# F3, Tissue factor, Homo sapiens (entries 1 to 196 of 392)

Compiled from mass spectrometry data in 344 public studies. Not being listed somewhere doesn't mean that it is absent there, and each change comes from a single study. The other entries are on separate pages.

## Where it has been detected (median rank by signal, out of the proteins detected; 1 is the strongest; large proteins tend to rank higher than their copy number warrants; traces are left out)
  SCC-25 cells: rank 140 of 3300 (1 study)
  EGI-1 cells: rank 240 of 5800 (1 study)
  SCaBER cells: rank 260 of 5400 (1 study)
  CuFi-5 cells: rank 320 of 3700 (1 study)
  SCC61 cells: rank 340 of 3300 (1 study)
  SQ20B cells: rank 350 of 3200 (1 study)
  limbal epithelial stem cells: rank 410 of 4100 (1 study)
  Panc 10.05 cells: rank 480 of 5500 (1 study)
  giant cell tumor of bone cells: rank 540 of 7000 (1 study)
  VM-Cub-1 cells: rank 350 of 2400 (1 study)
  OVCAR-8 cells: rank 640 of 6000 (3 studies, 570 to 680)
  pancreatic ductal adenocarcinoma cells: rank 310 of 1400 (1 study)
  epidermal keratinocytes: rank 390 of 2100 (2 studies, 200 to 580)
  placenta barrier model: rank 780 of 7000 (1 study)
  bronchial epithelial cells (Homo sapiens with Severe acute respiratory syndrome coronavirus 2): rank 750 of 5400 (1 study)
  SW1990 cells: rank 860 of 7000 (1 study)
  bronchial epithelial cells: rank 740 of 4600 (2 studies, 490 to 980)
  triple-negative breast cancer cells: rank 540 of 2300 (1 study)
  JSQ-3 cells: rank 660 of 3300 (1 study)
  luminal progenitor cells: rank 890 of 5800 (1 study)
  pancreatic cancer cell lines: rank 690 of 3500 (1 study)
  bile duct: rank 800 of 4600 (1 study)
  PL45 cells: rank 590 of 2500 (1 study)
  N/TERT-1 keratinocytes: rank 1000 of 6900 (1 study)
  SU.86.86 cells: rank 1100 of 7900 (1 study)
  bronchial epithelial cells (Homo sapiens with Severe acute respiratory syndrome-related coronavirus): rank 960 of 5400 (1 study)
  hTERT RPE-1 cells: rank 1100 of 7100 (3 studies, 580 to 1600)
  HPDE cells: rank 670 of 2500 (1 study)
  A431 cells: rank 1100 of 6200 (4 studies, 240 to 2200)
  KM12SM cells: rank 1100 of 6700 (1 study)
  KGN cells: rank 890 of 4100 (3 studies, 610 to 2100)
  tear fluid and conjunctival cells: rank 460 of 1100 (1 study)
  inner limiting membrane: rank 360 of 670 (1 study)
  NCI-H292 cells: rank 1100 of 6000 (1 study)
  intracellular in epithelial cells (Pseudomonas aeruginosa with Homo sapiens): rank 920 of 4200 (1 study)
  urothelial cells (Homo sapiens with BK polyomavirus): rank 1200 of 7500 (1 study)
  MFM223 and MDA-MB-231 cells: rank 1200 of 6900 (1 study)
  HPAC cells: rank 750 of 2400 (3 studies, 610 to 1600)
  HSC-6 cells: rank 880 of 3200 (1 study)
  urothelial cells: rank 1300 of 7500 (1 study)
  HPAF-II cells: rank 870 of 2700 (3 studies, 570 to 1100)
  keratinocytes: rank 1100 of 4100 (6 studies, 610 to 2200)
  hTERT-BJ-5ta fibroblasts: rank 830 of 2300 (1 study)
  gastric cancer cell lines: rank 1500 of 7500 (1 study)
  MDA-MB-231 cells: rank 1200 of 4500 (31 studies, middle half 780 to 1800)
  PEO1 cells: rank 1400 of 6300 (1 study)
  prostate tumor orthograft (Homo sapiens with Mus musculus): rank 990 of 3000 (1 study)
  retina: rank 1200 of 4100 (2 studies, 730 to 1700)
  AC16 cells (Homo sapiens with Severe acute respiratory syndrome coronavirus 2): rank 1300 of 4400 (1 study)
  KM12C cells: rank 1600 of 6800 (1 study)
  SNU-C5 cells (Homo sapiens with Escherichia coli): rank 1900 of 9100 (1 study)
  anterior lens capsule: rank 1500 of 5500 (1 study)
  OECM-1 cells: rank 1600 of 6700 (1 study)
  ocular surface: rank 810 of 1600 (1 study)
  HBEC3-KT cells: rank 1400 of 4600 (1 study)
  epiretinal membrane: rank 720 of 1200 (1 study)
  RPE1 cells: rank 1500 of 4600 (3 studies, 810 to 1700)
  HaCaT cells: rank 1400 of 3900 (6 studies, 840 to 3200)
  MRC-5 cells (Homo sapiens with Simian adenovirus Y25 with Severe acute respiratory syndrome coronavirus 2): rank 1700 of 5900 (1 study)
  OE33 cells: rank 1500 of 4600 (2 studies, 820 to 2100)
  SNU-C5 cells: rank 2000 of 8000 (1 study)
  cancer-associated fibroblasts: rank 1800 of 6700 (2 studies, 540 to 3100)
  ARPE-19 cells: rank 1800 of 6600 (2 studies, 1600 to 2100)
  MRC-5 cells: rank 1600 of 4700 (2 studies, 1300 to 1800)
  head and neck squamous cell carcinoma tumor: rank 2200 of 9200 (1 study)
  cerebral cortex: rank 1700 of 5500 (4 studies, 870 to 2500)
  WI-38 cells: rank 1200 of 2500 (1 study)
  tear fluid: rank 1200 of 2700 (6 studies, 830 to 1600)
  N/TERT keratinocytes: rank 1700 of 4700 (1 study)
  olfactory bulb: rank 1400 of 3000 (2 studies, 1100 to 1700)
  A1847 cells: rank 1700 of 4400 (1 study)
  LN-18 cells: rank 1200 of 2300 (1 study)
  dermal fibroblasts: rank 1900 of 5400 (6 studies, 740 to 5900)
  HGEK-16 gingival keratinocytes (Homo sapiens with Aggregatibacter actinomycetemcomitans): rank 1500 of 3300 (1 study)
  BPH1 cells: rank 1000 of 1600 (1 study)
  nasal epithelium ALI culture (Homo sapiens with Severe acute respiratory syndrome coronavirus 2): rank 1700 of 4300 (1 study)
  HGEK-16 gingival keratinocytes: rank 1500 of 3100 (1 study)
  BJ fibroblasts: rank 1300 of 2500 (1 study)
  BeWo b30 cells: rank 1700 of 4000 (1 study)
  medulla oblongata: rank 1500 of 2900 (1 study)
  epidermis: rank 1200 of 1900 (1 study)
  pancreatic stellate cells: rank 1800 of 4200 (1 study)
  high-grade glioma: rank 1900 of 4600 (1 study)
  brainstem: rank 1800 of 4000 (1 study)
  HGEK-16 gingival keratinocytes (Homo sapiens with Aggregatibacter aphrophilus with Aggregatibacter actinomycetemcomitans): rank 1600 of 3300 (1 study)
  adipose-derived stem cells: rank 1600 of 3100 (1 study)
  A431/CCKBR cells: rank 1700 of 3500 (1 study)
  SNU-387 cells: rank 2200 of 6300 (2 studies, 1300 to 3200)
  SK-OV-3 cells: rank 2000 of 4900 (1 study)
  Calu-3 cells (Homo sapiens with Severe acute respiratory syndrome coronavirus 2): rank 2500 of 7400 (4 studies, 1600 to 3700)
  astrocytes: rank 2100 of 5600 (1 study)
  HGEK-16 gingival keratinocytes (Homo sapiens with Aggregatibacter aphrophilus): rank 1700 of 3300 (1 study)
  Calu-3 cells: rank 2500 of 7400 (2 studies, 2000 to 3000)
  low-grade serous ovarian carcinoma cell lines: rank 2200 of 5500 (1 study)
  CFPAC-1 cells: rank 1400 of 2200 (2 studies)
  fibroblasts: rank 2500 of 6800 (5 studies, 620 to 4100)
  HaCaT cells (Homo sapiens with Human alphaherpesvirus 1): rank 2300 of 5800 (1 study)
  LM2 cells: rank 2600 of 7400 (1 study)
  RCC4 cells: rank 2400 of 6300 (1 study)
  786-O cells: rank 1400 of 2200 (1 study)
  nasal epithelium ALI culture: rank 2000 of 4300 (1 study)
  AsPC-1 cells: rank 1500 of 2500 (1 study)
  foreskin fibroblasts: rank 2100 of 4800 (1 study)
  parietal cortex: rank 1900 of 3700 (1 study)
  cerebellum: rank 1700 of 2900 (1 study)
  intestinal epithelial cell monolayers: rank 2400 of 5500 (1 study)
  SKOV3-IP1 cells: rank 2600 of 6300 (1 study)
  mesenchymal stem cells: rank 2300 of 5100 (2 studies, 1600 to 3100)
  KM12 cells: rank 2700 of 6700 (1 study)
  meninges: rank 1600 of 2400 (1 study)
  astrocytes (Homo sapiens with Severe acute respiratory syndrome coronavirus 2): rank 2500 of 5600 (1 study)
  hippocampus: rank 2300 of 4700 (2 studies, 1800 to 2900)
  H226 cells: rank 1900 of 3100 (1 study)
  premotor cortex: rank 2100 of 3700 (1 study)
  colon organoids: rank 2800 of 6800 (1 study)
  hepatic stellate cells: rank 2800 of 6400 (1 study)
  hippocampal graft (Homo sapiens with Mus musculus): rank 3000 of 7600 (1 study)
  entorhinal cortex: rank 2400 of 4800 (1 study)
  occipital cortex: rank 2200 of 3800 (1 study)
  amniotic fluid cells: rank 1800 of 2700 (1 study)
  CaOV3 cells: rank 2500 of 5000 (1 study)
  HCC1937 cells: rank 2300 of 4100 (1 study)
  adipocytes: rank 2200 of 3700 (2 studies, 1900 to 2400)
  IMR-90 cells: rank 3100 of 7500 (1 study)
  astrocytes (Homo sapiens with Human immunodeficiency virus 1 with Severe acute respiratory syndrome coronavirus 2): rank 2700 of 5600 (1 study)
  3D bone model: rank 2100 of 3300 (1 study)
  skin organoid epidermis: rank 3000 of 7100 (1 study)
  HFFF2 cells: rank 3000 of 6700 (1 study)
  HFF-1 cells: rank 3000 of 6500 (2 studies, 1500 to 4500)
  induced hepatocytes: rank 2800 of 5900 (1 study)
  frontal cortex: rank 2200 of 3500 (4 studies, 940 to 2700)
  CA1 region of hippocampus: rank 2700 of 5300 (1 study)
  brain: rank 2600 of 4900 (2 studies, 1800 to 3500)
  BxPC-3 cells: rank 2200 of 3300 (3 studies, 380 to 2200)
  ABC-1 cells: rank 2200 of 3300 (1 study)
  MCF10A cells: rank 3300 of 7400 (3 studies, 1000 to 4300)
  SiHa cells (Homo sapiens with Human papillomavirus type 16): rank 2400 of 3900 (1 study)
  organotypic epidermis: rank 3200 of 6700 (1 study)
  MDA-MB-231-LM2 cells: rank 2900 of 5600 (1 study)
  glioblastoma stem cells: rank 2300 of 3400 (1 study)
  Capan-2 cells: rank 2400 of 3700 (2 studies, 1700 to 3100)
  BJ-5ta cells: rank 3200 of 6400 (1 study)
  cholangiocytes: rank 3500 of 7500 (1 study)
  OKF6/TERT1 cells: rank 2600 of 4100 (1 study)
  differentiated neural progenitor cells: rank 3100 of 5900 (1 study)
  transplanted colon organoids: rank 3400 of 6700 (1 study)
  craniopharyngioma: rank 3000 of 5300 (1 study)
  SUM159PT cells: rank 3300 of 6200 (2 studies, 2900 to 3600)
  myotubes: rank 2900 of 4800 (1 study)
  DLD-1 cells: rank 3800 of 7800 (4 studies, 2100 to 4500)
  perirhinal cortex: rank 3000 of 4900 (1 study)
  HCT116 cells: rank 3400 of 6300 (13 studies, middle half 2500 to 4600)
  valve interstitial cells: rank 3800 of 7600 (1 study)
  tumor pericytes: rank 3300 of 5600 (1 study)
  white matter: rank 3200 of 5200 (2 studies, 2400 to 4000)
  HT-29 cells: rank 3900 of 7500 (1 study)
  SCC13 cells: rank 3000 of 4400 (1 study)
  prefrontal cortex: rank 4200 of 8500 (1 study)
  metastatic pancreatic ductal adenocarcinoma tumor: rank 3800 of 7000 (1 study)
  temporal cortex: rank 3200 of 4800 (2 studies, 2800 to 3600)
  cancer cell lines: rank 3700 of 6600 (1 study)
  HPNE cells: rank 3300 of 4900 (1 study)
  fibroblasts (Homo sapiens with Murine respirovirus): rank 4100 of 7300 (1 study)
  dentate gyrus: rank 3400 of 4900 (1 study)
  KM12L4a cells: rank 3700 of 5600 (1 study)
  jejunal enteroids: rank 4000 of 6700 (1 study)
  NCI-H1568 cells: rank 4300 of 7200 (1 study)
  Caco-2 cells (Homo sapiens with Severe acute respiratory syndrome coronavirus 2): rank 4400 of 7400 (1 study)
  LPS141 cells: rank 4200 of 6600 (1 study)
  Caco-2 cells: rank 4400 of 7400 (1 study)
  glioblastoma: rank 4700 of 8300 (2 studies, 4100 to 5300)
  HepG2 cells: rank 4300 of 6500 (2 studies, 2300 to 6200)
  PSN1 cells: rank 5000 of 8900 (1 study)
  HFFF-TERT fibroblasts (Homo sapiens with human cytomegalovirus): rank 4600 of 7300 (1 study)
  myocardium: rank 4200 of 6000 (1 study)
  thoracic aorta: rank 4500 of 6800 (1 study)
  enteroids: rank 4300 of 6300 (1 study)
  pancreatic tumor: rank 5100 of 8200 (2 studies, 4700 to 5500)
  1321N1 cells: rank 6000 of 11000 (1 study)
  lung: rank 5400 of 8800 (1 study)
  1BR3-hTERT cells: rank 5000 of 7400 (1 study)
  NCI-H1975 cells: rank 5300 of 7900 (1 study)
  colorectal tumor: rank 5400 of 8000 (2 studies, 3900 to 6900)
  HT-1080 cells: rank 5700 of 8900 (1 study)
  embryoid bodies: rank 5800 of 8900 (1 study)
  MDA-MB-468 cells: rank 6400 of 11000 (1 study)
  trophectoderm-like cells: rank 5900 of 8600 (1 study)
  embryonic stem cells: rank 6000 of 8900 (1 study)
  LS180 cells: rank 7200 of 11000 (1 study)

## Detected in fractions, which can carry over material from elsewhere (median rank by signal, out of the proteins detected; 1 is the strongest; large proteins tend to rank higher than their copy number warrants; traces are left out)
  OVCAR-8 cells, cell surface: rank 5 of 1300 (1 study)
  N/TERT keratinocytes, cell surface: rank 50 of 2800 (1 study)
  pancreatic cancer cell lines, cell surface: rank 120 of 3600 (1 study)
  MDA-MB-231 cells, cell surface: rank 37 of 310 (2 studies, 12 to 62)
  trophectoderm stem cells, extracellular vesicles: rank 100 of 2300 (1 study)
  pancreatic cancer cell lines, culture medium: rank 90 of 1800 (1 study)
  MRC-5 cells, membranes: rank 130 of 2800 (1 study)